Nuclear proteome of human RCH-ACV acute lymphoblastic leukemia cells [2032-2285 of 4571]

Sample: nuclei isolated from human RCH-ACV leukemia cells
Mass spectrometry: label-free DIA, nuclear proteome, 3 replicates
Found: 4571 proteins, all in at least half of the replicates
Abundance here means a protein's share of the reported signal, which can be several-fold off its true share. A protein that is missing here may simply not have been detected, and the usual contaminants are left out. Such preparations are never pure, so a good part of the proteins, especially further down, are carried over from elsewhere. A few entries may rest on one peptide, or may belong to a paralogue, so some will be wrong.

Aminoacyl tRNA synthase complex-interacting multifunctional protein 1 (AIMP1); 53 ppm, usual location: nucleus and cytoplasm
Ataxin-2 (ATXN2); 53 ppm, usual location: cytoplasm
ZZ-type zinc finger-containing protein 3 (ZZZ3); 53 ppm, usual location: nucleus
Zinc finger protein 592 (ZNF592); 53 ppm, usual location: nucleus
V-type proton ATPase subunit E 1 (ATP6V1E1); 53 ppm, usual location: apical cell membrane and cytoplasmic vesicle
Cytochrome c oxidase assembly factor 6 homolog (COA6); 53 ppm, usual location: mitochondrion
Protein Jade-3 (JADE3); 53 ppm
Peroxisomal membrane protein 11B (PEX11B); 53 ppm, usual location: peroxisome
Protein MIX23 (MIX23); 53 ppm
Proto-oncogene tyrosine-protein kinase Src (SRC); 53 ppm, usual location: cell membrane and mitochondrion
U3 small nucleolar RNA-associated protein 25 homolog (UTP25); 53 ppm, usual location: nucleus and nucleolus
Enhancer of mRNA-decapping protein 4 (EDC4); 53 ppm, usual location: cytoplasm and p-body
Alkyldihydroxyacetonephosphate synthase, peroxisomal (AGPS); 53 ppm, usual location: peroxisome
Coiled-coil and C2 domain-containing protein 1A (CC2D1A); 53 ppm, usual location: cytoplasm and nucleus
E3 ubiquitin-protein ligase TRIM4 (TRIM4); 53 ppm, usual location: cytoplasm
ATP-dependent 6-phosphofructokinase, liver type (PFKL); 53 ppm, usual location: cytoplasm
Junction plakoglobin (JUP); 53 ppm, usual location: cell junction and adherens junction
Mediator of RNA polymerase II transcription subunit 16 (MED16); 53 ppm, usual location: nucleus
Myeloid-associated differentiation marker (MYADM); 53 ppm, usual location: membrane
Sideroflexin-4 (SFXN4); 53 ppm, usual location: mitochondrion
WD repeat-containing protein 18 (WDR18); 53 ppm, usual location: nucleus and nucleolus
YEATS domain-containing protein 2 (YEATS2); 53 ppm, usual location: nucleus
Pre-mRNA-splicing factor 18 (PRPF18); 53 ppm, usual location: nucleus
Exosome complex component RRP43 (EXOSC8); 52 ppm, usual location: cytoplasm and nucleus
Acyl-CoA 6-desaturase (FADS2); 52 ppm, usual location: endoplasmic reticulum
Metal-response element-binding transcription factor 2 (MTF2); 52 ppm, usual location: nucleus
Nuclear pore complex protein Nup205 (NUP205); 52 ppm, usual location: nucleus and nuclear pore complex
N-alpha-acetyltransferase 10 (NAA10); 52 ppm, usual location: cytoplasm and nucleus
Cyclic AMP-dependent transcription factor ATF-2 (ATF2); 52 ppm, usual location: nucleus and cytoplasm
Large ribosomal subunit protein mL44 (MRPL44); 52 ppm, usual location: mitochondrion
Splicing factor YJU2 (YJU2); 52 ppm, usual location: nucleus
Zinc fingers and homeoboxes protein 1 (ZHX1); 52 ppm, usual location: nucleus
Cell division cycle protein 20 homolog (CDC20); 52 ppm, usual location: cytoplasm and cytoskeleton
26S proteasome regulatory subunit 4 (PSMC1); 52 ppm, usual location: cytoplasm and nucleus
General transcription and DNA repair factor IIH helicase/translocase subunit XPB (ERCC3); 52 ppm, usual location: nucleus
MBT domain-containing protein 1 (MBTD1); 52 ppm, usual location: nucleus and chromosome
TAF6-like RNA polymerase II p300/CBP-associated factor-associated factor 65 kDa subunit 6L (TAF6L); 52 ppm, usual location: nucleus
Ninein (NIN); 52 ppm, usual location: cytoplasm and cytoskeleton
Large ribosomal subunit protein bL28m (MRPL28); 52 ppm, usual location: mitochondrion
Hydroxysteroid dehydrogenase-like protein 2 (HSDL2); 52 ppm, usual location: peroxisome and mitochondrion
Dihydrolipoyllysine-residue acetyltransferase component of pyruvate dehydrogenase complex, mitochondrial (DLAT); 51 ppm, usual location: mitochondrion
TATA-binding protein-associated factor 2N (TAF15); 51 ppm, usual location: nucleus and cytoplasm
Afadin (AFDN); 51 ppm, usual location: cell junction and adherens junction
Nuclear factor of activated T-cells, cytoplasmic 2 (NFATC2); 51 ppm, usual location: cytoplasm and nucleus
Fatty acid CoA ligase Acsl3 (ACSL3); 51 ppm, usual location: mitochondrion and peroxisome
Ras-related C3 botulinum toxin substrate 1 (RAC1); 51 ppm, usual location: cell membrane and melanosome
Ragulator complex protein LAMTOR3 (LAMTOR3); 51 ppm, usual location: late endosome membrane
Myelin expression factor 2 (MYEF2); 51 ppm, usual location: nucleus
Zinc finger protein AEBP2 (AEBP2); 51 ppm, usual location: nucleus
Bromo adjacent homology domain-containing 1 protein (BAHD1); 51 ppm, usual location: nucleus and chromosome
Arf-GAP with coiled-coil, ANK repeat and PH domain-containing protein 1 (ACAP1); 51 ppm, usual location: recycling endosome membrane
Chromatin accessibility complex protein 1 (CHRAC1); 51 ppm, usual location: nucleus
Protein lin-52 homolog (LIN52); 51 ppm
GRAM domain-containing protein 4 (GRAMD4); 51 ppm, usual location: mitochondrion and endoplasmic reticulum
V-type proton ATPase subunit B, brain isoform (ATP6V1B2); 51 ppm, usual location: apical cell membrane and melanosome
Large ribosomal subunit protein mL38 (MRPL38); 51 ppm, usual location: mitochondrion
Small ribosomal subunit protein mS23 (MRPS23); 51 ppm, usual location: mitochondrion
Endonuclease domain-containing 1 protein (ENDOD1); 51 ppm, usual location: secreted
S1 RNA-binding domain-containing protein 1 (SRBD1); 51 ppm
DNA repair protein complementing XP-C cells (XPC); 51 ppm, usual location: nucleus and chromosome
GATOR2 complex protein MIOS (MIOS); 51 ppm, usual location: lysosome
Mediator of RNA polymerase II transcription subunit 4 (MED4); 51 ppm, usual location: nucleus
eEF1A lysine and N-terminal methyltransferase (METTL13); 50 ppm, usual location: cytoplasm and nucleus
Transmembrane protein 205 (TMEM205); 50 ppm, usual location: membrane
E3 ubiquitin-protein ligase makorin-2 (MKRN2); 50 ppm, usual location: cytoplasm and nucleus
CD44 antigen (CD44); 50 ppm, usual location: cell membrane and cell projection
Ubiquitin recognition factor in ER-associated degradation protein 1 (UFD1); 50 ppm, usual location: nucleus and cytoplasm
Large ribosomal subunit protein bL19m (MRPL19); 50 ppm, usual location: mitochondrion
Bromodomain adjacent to zinc finger domain protein 2A (BAZ2A); 50 ppm, usual location: nucleus and nucleolus
Small ribosomal subunit protein uS8 (RPS15A); 50 ppm, usual location: cytoplasm and nucleus
Mitochondrial Rho GTPase 2 (RHOT2); 50 ppm, usual location: mitochondrion
Elongin-A (ELOA); 50 ppm, usual location: nucleus
DNA-directed RNA polymerase, mitochondrial (POLRMT); 50 ppm, usual location: mitochondrion
Coiled-coil domain-containing protein 97 (CCDC97); 50 ppm, usual location: nucleus
Large ribosomal subunit protein mL64 (GADD45GIP1); 50 ppm, usual location: mitochondrion and nucleus
Tubulin beta-6 chain (TUBB6); 50 ppm, usual location: cytoplasm and cytoskeleton
Lys-63-specific deubiquitinase BRCC36 (BRCC3); 50 ppm, usual location: nucleus and cytoplasm
Mediator of RNA polymerase II transcription subunit 25 (MED25); 50 ppm, usual location: nucleus
Carnitine O-acetyltransferase (CRAT); 50 ppm, usual location: endoplasmic reticulum and peroxisome
Mitochondrial import inner membrane translocase subunit Tim9 (TIMM9); 50 ppm, usual location: mitochondrion
26S proteasome regulatory subunit 10B (PSMC6); 50 ppm, usual location: cytoplasm and nucleus
Ras-related protein Rab-22A (RAB22A); 50 ppm, usual location: endosome membrane and cell membrane
E3 SUMO-protein ligase NSE2 (NSMCE2); 50 ppm, usual location: nucleus and chromosome
Myocyte-specific enhancer factor 2A (MEF2A); 50 ppm, usual location: nucleus
Origin recognition complex subunit 4 (ORC4); 49 ppm, usual location: nucleus
AP-1 complex subunit sigma-2 (AP1S2); 49 ppm, usual location: Golgi and cytoplasmic vesicle membrane
26S proteasome non-ATPase regulatory subunit 2 (PSMD2); 49 ppm
DNA polymerase alpha catalytic subunit (POLA1); 49 ppm, usual location: nucleus and cytoplasm
Target of EGR1 protein 1 (TOE1); 49 ppm, usual location: nucleus and nucleolus
Small ubiquitin-related modifier 2 (SUMO2); 49 ppm, usual location: nucleus and pml body
Large ribosomal subunit protein bL21m (MRPL21); 49 ppm, usual location: mitochondrion
N-alpha-acetyltransferase 30 (NAA30); 49 ppm, usual location: cytoplasm and nucleus
Large ribosomal subunit protein bL35m (MRPL35); 49 ppm, usual location: mitochondrion
NAD-dependent malic enzyme, mitochondrial (ME2); 49 ppm, usual location: mitochondrion
Isocitrate dehydrogenase [NADP], mitochondrial (IDH2); 49 ppm, usual location: mitochondrion
CDGSH iron-sulfur domain-containing protein 2 (CISD2); 49 ppm, usual location: endoplasmic reticulum and mitochondrion
UPF0488 protein C8orf33 (C8orf33); 49 ppm
BEN domain-containing protein 3 (BEND3); 49 ppm, usual location: nucleus and nucleolus
Small ribosomal subunit protein mS40 (MRPS18B); 49 ppm, usual location: mitochondrion
Serine/arginine-rich splicing factor 8 (SRSF8); 49 ppm, usual location: nucleus
SAGA-associated factor 29 (SGF29); 49 ppm, usual location: nucleus
Importin subunit alpha-3 (KPNA4); 49 ppm, usual location: cytoplasm and nucleus
Merlin (NF2); 49 ppm, usual location: cell projection and filopodium membrane
Vesicle transport through interaction with t-SNAREs homolog 1A (VTI1A); 49 ppm, usual location: cytoplasmic vesicle and Golgi
Upstream stimulatory factor 1 (USF1); 49 ppm, usual location: nucleus
ATP-dependent RNA helicase DHX33 (DHX33); 49 ppm, usual location: nucleus and nucleolus
MAP3K12-binding inhibitory protein 1 (MBIP); 48 ppm, usual location: nucleus and cytoplasm
TSPO; 48 ppm
Zinc finger protein 865 (ZNF865); 48 ppm, usual location: nucleus
Huntingtin-interacting protein 1 (HIP1); 48 ppm, usual location: cytoplasm and nucleus
Lysophosphatidylserine lipase ABHD12 (ABHD12); 48 ppm, usual location: endoplasmic reticulum
Mothers against decapentaplegic homolog 3 (SMAD3); 48 ppm, usual location: cytoplasm and nucleus
Scm-like with four MBT domains protein 2 (SFMBT2); 48 ppm, usual location: nucleus
Neugrin (NGRN); 48 ppm, usual location: nucleus and secreted
General transcription factor IIH subunit 4 (GTF2H4); 48 ppm, usual location: nucleus
Peptidyl-prolyl cis-trans isomerase FKBP11 (FKBP11); 48 ppm, usual location: membrane
Paired amphipathic helix protein Sin3b (SIN3B); 48 ppm, usual location: nucleus
Nuclear receptor coactivator 6 (NCOA6); 48 ppm, usual location: nucleus
Nonsense-mediated mRNA decay factor SMG8 (SMG8); 48 ppm
Tropomyosin alpha-1 chain (TPM1); 48 ppm, usual location: cytoplasm and cytoskeleton
Transaldolase (TALDO1); 48 ppm, usual location: nucleus and cytoplasm
Importin-7 (IPO7); 48 ppm, usual location: cytoplasm and nucleus
Small ribosomal subunit protein mS39 (PTCD3); 48 ppm, usual location: mitochondrion
Phosphatidylglycerophosphatase and protein-tyrosine phosphatase 1 (PTPMT1); 48 ppm, usual location: mitochondrion
26S proteasome non-ATPase regulatory subunit 13 (PSMD13); 48 ppm
WD repeat-containing protein 3 (WDR3); 48 ppm, usual location: nucleus and nucleolus
Zinc finger BED domain-containing protein 4 (ZBED4); 48 ppm, usual location: nucleus and cytoplasm
Sphingosine-1-phosphate lyase 1 (SGPL1); 48 ppm, usual location: endoplasmic reticulum
F-box/LRR-repeat protein 19 (FBXL19); 48 ppm, usual location: cytoplasm and nucleus
Nucleosome assembly protein 1-like 4 (NAP1L4); 48 ppm, usual location: nucleus and cytoplasm
Meiotic nuclear division protein 1 homolog (MND1); 47 ppm, usual location: nucleus
Cell division control protein 45 homolog (CDC45); 47 ppm, usual location: nucleus and chromosome
Threonylcarbamoyladenosine tRNA methylthiotransferase (CDKAL1); 47 ppm, usual location: endoplasmic reticulum
Coatomer subunit gamma-2 (COPG2); 47 ppm, usual location: cytoplasm and cytosol
Mitochondrial import receptor subunit TOM5 homolog (TOMM5); 47 ppm, usual location: mitochondrion
Pre-mRNA-splicing factor ATP-dependent RNA helicase PRP16 (DHX38); 47 ppm, usual location: nucleus
Membrane-associated progesterone receptor component 2 (PGRMC2); 47 ppm, usual location: membrane and nucleus
ETS translocation variant 3 (ETV3); 47 ppm, usual location: nucleus
Small ribosomal subunit protein uS19 (RPS15); 47 ppm, usual location: cytoplasm
ATP synthase peripheral stalk subunit F6, mitochondrial (ATP5PF); 47 ppm, usual location: mitochondrion
Protein pelota homolog (PELO); 47 ppm, usual location: cytoplasm
Exocyst complex component 8 (EXOC8); 47 ppm, usual location: cytoplasm and perinuclear region
Phosphoserine aminotransferase (PSAT1); 47 ppm
Uncharacterized protein NKAPD1 (NKAPD1); 47 ppm
Signal peptidase complex catalytic subunit SEC11C (SEC11C); 47 ppm, usual location: endoplasmic reticulum
Large ribosomal subunit protein bL34m (MRPL34); 47 ppm, usual location: mitochondrion
Focal adhesion kinase 1 (PTK2); 47 ppm, usual location: cell junction and focal adhesion
7SK snRNA methylphosphate capping enzyme (MEPCE); 47 ppm, usual location: nucleus
TRAF-interacting protein with FHA domain-containing protein A (TIFA); 47 ppm, usual location: cytoplasm
Tumor susceptibility gene 101 protein (TSG101); 47 ppm, usual location: cytoplasm and early endosome membrane
Ubiquitin-conjugating enzyme E2 N (UBE2N); 47 ppm, usual location: nucleus and cytoplasm
SPATA5; 47 ppm
Translation initiation factor eIF2B subunit delta (EIF2B4); 46 ppm, usual location: cytoplasm and cytosol
Probable ribonuclease ZC3H12D (ZC3H12D); 46 ppm, usual location: cytoplasm and p-body
Protein HIRA (HIRA); 46 ppm, usual location: nucleus and pml body
Mitochondrial import inner membrane translocase subunit Tim22 (TIMM22); 46 ppm, usual location: mitochondrion
ATP synthase F(0) complex subunit j, mitochondrial (ATP5MJ); 46 ppm, usual location: mitochondrion
G2/mitotic-specific cyclin-B2 (CCNB2); 46 ppm
NAD(+) hydrolase SARM1 (SARM1); 46 ppm, usual location: cytoplasm and cell projection
NADH-cytochrome b5 reductase 1 (CYB5R1); 46 ppm, usual location: membrane
BCL-6 corepressor (BCOR); 46 ppm, usual location: nucleus
Coiled-coil domain-containing protein 167 (CCDC167); 46 ppm, usual location: membrane
Myristoylated alanine-rich C-kinase substrate (MARCKS); 46 ppm, usual location: cell membrane and cytoplasm
ADP-ribosylation factor GTPase-activating protein 3 (ARFGAP3); 46 ppm, usual location: cytoplasm and Golgi
Zinc finger protein 830 (ZNF830); 46 ppm, usual location: nucleus and chromosome
Protein FAM76B (FAM76B); 46 ppm, usual location: nucleus
Endonuclease G, mitochondrial (ENDOG); 46 ppm, usual location: mitochondrion
Vacuolar protein sorting-associated protein 45 (VPS45); 46 ppm, usual location: Golgi and endosome membrane
Transmembrane protein 35B (TMEM35B); 46 ppm, usual location: membrane
General transcription factor 3C polypeptide 5 (GTF3C5); 46 ppm, usual location: nucleus
Glutathione S-transferase P (GSTP1); 46 ppm, usual location: cytoplasm and mitochondrion
Ribosomal protein S6 kinase alpha-4 (RPS6KA4); 46 ppm, usual location: nucleus
Histone-lysine N-methyltransferase SETD1A (SETD1A); 46 ppm, usual location: nucleus and chromosome
Mediator of RNA polymerase II transcription subunit 13-like (MED13L); 46 ppm, usual location: nucleus
Cip1-interacting zinc finger protein (CIZ1); 46 ppm, usual location: nucleus
Transcription initiation factor TFIID subunit 9B (TAF9B); 45 ppm, usual location: nucleus
Sentrin-specific protease 3 (SENP3); 45 ppm, usual location: nucleus and nucleolus
Anillin (ANLN); 45 ppm, usual location: nucleus and cytoplasm
Zinc finger CCHC domain-containing protein 10 (ZCCHC10); 45 ppm
Small ribosomal subunit protein uS12 (RPS23); 45 ppm, usual location: cytoplasm and cytosol
Ribosomal biogenesis factor (RBIS); 45 ppm, usual location: nucleus and nucleolus
Zinc finger and BTB domain-containing protein 2 (ZBTB2); 45 ppm, usual location: nucleus
2',5'-phosphodiesterase 12 (PDE12); 45 ppm, usual location: mitochondrion
MICOS complex subunit MIC25 (CHCHD6); 45 ppm, usual location: mitochondrion
Spindle and kinetochore-associated protein 3 (SKA3); 45 ppm, usual location: cytoplasm and cytoskeleton
DNA polymerase alpha subunit B (POLA2); 45 ppm, usual location: nucleus
mRNA (2'-O-methyladenosine-N(6)-)-methyltransferase (PCIF1); 45 ppm, usual location: nucleus
Exocyst complex component 2 (EXOC2); 45 ppm, usual location: midbody and midbody ring
Proteasome subunit beta type-8 (PSMB8); 45 ppm, usual location: cytoplasm and nucleus
Programmed cell death protein 10 (PDCD10); 45 ppm, usual location: cytoplasm and Golgi
Protein TASOR (TASOR); 44 ppm, usual location: nucleus and chromosome
La-related protein 4 (LARP4); 44 ppm, usual location: cytoplasm and stress granule
High mobility group nucleosome-binding domain-containing protein 3 (HMGN3); 44 ppm, usual location: nucleus
Lon protease homolog, mitochondrial (LONP1); 44 ppm, usual location: mitochondrion
Prefoldin subunit 6 (PFDN6); 44 ppm
General transcription and DNA repair factor IIH helicase subunit XPD (ERCC2); 44 ppm, usual location: nucleus and cytoplasm
Fructose-bisphosphate aldolase C (ALDOC); 44 ppm
Chromosome transmission fidelity protein 18 homolog (CHTF18); 44 ppm, usual location: nucleus
DNA primase large subunit (PRIM2); 44 ppm
Kinetochore protein Spc24 (SPC24); 44 ppm, usual location: nucleus and chromosome
Diacylglycerol kinase theta (DGKQ); 44 ppm, usual location: cytoplasm and cytosol
Cell division cycle protein 23 homolog (CDC23); 44 ppm
ATP-dependent 6-phosphofructokinase, muscle type (PFKM); 44 ppm, usual location: cytoplasm
Myosin-binding protein C, cardiac-type (MYBPC3); 44 ppm
Single-stranded DNA-binding protein 3 (SSBP3); 44 ppm, usual location: nucleus
Coiled-coil domain-containing protein 127 (CCDC127); 44 ppm
Nucleolar protein 14 (NOP14); 44 ppm, usual location: nucleus and nucleolus
KICSTOR complex protein SZT2 (SZT2); 44 ppm, usual location: lysosome and peroxisome
Mortality factor 4-like protein 2 (MORF4L2); 44 ppm, usual location: nucleus
Transcription factor JunB (JUNB); 44 ppm, usual location: nucleus
Breast cancer type 1 susceptibility protein (BRCA1); 44 ppm, usual location: nucleus and chromosome
COP9 signalosome complex subunit 1 (GPS1); 44 ppm, usual location: cytoplasm and nucleus
Cullin-2 (CUL2); 44 ppm, usual location: nucleus
Ribosome quality control complex subunit TCF25 (TCF25); 44 ppm, usual location: nucleus and cytoplasm
Anaphase-promoting complex subunit 4 (ANAPC4); 44 ppm, usual location: nucleus
Syntaxin-binding protein 1 (STXBP1); 44 ppm, usual location: cytoplasm and cytosol
Cyclin-dependent kinase 13 (CDK13); 43 ppm, usual location: nucleus
Constitutive coactivator of PPAR-gamma-like protein 2 (FAM120C); 43 ppm
Calcineurin B homologous protein 1 (CHP1); 43 ppm, usual location: nucleus and cytoplasm
Rab GDP dissociation inhibitor beta (GDI2); 43 ppm, usual location: cytoplasm and membrane
UPF0461 protein C5orf24 (C5orf24); 43 ppm
Proteasome subunit alpha type-2 (PSMA2); 43 ppm, usual location: cytoplasm and nucleus
WASH complex subunit 4 (WASHC4); 43 ppm, usual location: early endosome
Glycogen synthase kinase-3 beta (GSK3B); 43 ppm, usual location: cytoplasm and nucleus
Mediator of RNA polymerase II transcription subunit 30 (MED30); 43 ppm, usual location: nucleus
Large ribosomal subunit protein eL15 (RPL15); 43 ppm, usual location: cytoplasm
T-cell leukemia/lymphoma protein 1A (TCL1A); 43 ppm, usual location: cytoplasm and nucleus
A-kinase anchor protein 17A (AKAP17A); 43 ppm, usual location: nucleus
Ubiquitin-fold modifier-conjugating enzyme 1 (UFC1); 43 ppm
Thioredoxin-related transmembrane protein 1 (TMX1); 43 ppm, usual location: endoplasmic reticulum and mitochondrion
Exportin-5 (XPO5); 43 ppm, usual location: nucleus and cytoplasm
TATA-box-binding protein (TBP); 43 ppm, usual location: nucleus
STAGA complex 65 subunit gamma (SUPT7L); 43 ppm, usual location: nucleus
Mothers against decapentaplegic homolog 2 (SMAD2); 43 ppm, usual location: cytoplasm and nucleus
Neuronal-specific septin-3 (SEPTIN3); 43 ppm, usual location: cytoplasm and cytoskeleton
Nucleoside diphosphate kinase, mitochondrial (NME4); 43 ppm, usual location: mitochondrion
NAD-dependent protein deacylase sirtuin-6 (SIRT6); 43 ppm, usual location: nucleus and chromosome
Glucose-6-phosphate isomerase (GPI); 43 ppm, usual location: cytoplasm and secreted
Splicing factor C9orf78 (C9orf78); 43 ppm, usual location: nucleus and chromosome
Centrosomal protein of 41 kDa (CEP41); 43 ppm, usual location: cytoplasm and cytoskeleton
Small ribosomal subunit protein uS3m (MRPS24); 43 ppm, usual location: mitochondrion
Nucleoside diphosphate kinase 3 (NME3); 43 ppm, usual location: mitochondrion and cytoplasm
Transcription factor Dp-1 (TFDP1); 43 ppm, usual location: nucleus and cytoplasm
Aldehyde dehydrogenase family 3 member A2 (ALDH3A2); 43 ppm, usual location: microsome membrane and endoplasmic reticulum
Inhibitor of growth protein 1 (ING1); 43 ppm, usual location: nucleus
Ubiquitin carboxyl-terminal hydrolase 1 (USP1); 43 ppm, usual location: nucleus
Signal recognition particle 19 kDa protein (SRP19); 42 ppm, usual location: cytoplasm and nucleus
MORC family CW-type zinc finger protein 3 (MORC3); 42 ppm, usual location: nucleus and nucleoplasm
Proteasome subunit alpha type-4 (PSMA4); 42 ppm, usual location: cytoplasm and nucleus
Leukocyte receptor cluster member 9 (LENG9); 42 ppm
Centrosomal protein of 170 kDa (CEP170); 42 ppm, usual location: cytoplasm and cytoskeleton
Glucose-induced degradation protein 8 homolog (GID8); 42 ppm, usual location: cytoplasm and nucleus
Long-chain fatty acid transport protein 2 (SLC27A2); 42 ppm, usual location: endoplasmic reticulum and peroxisome
Surfeit locus protein 4 (SURF4); 42 ppm, usual location: endoplasmic reticulum and Golgi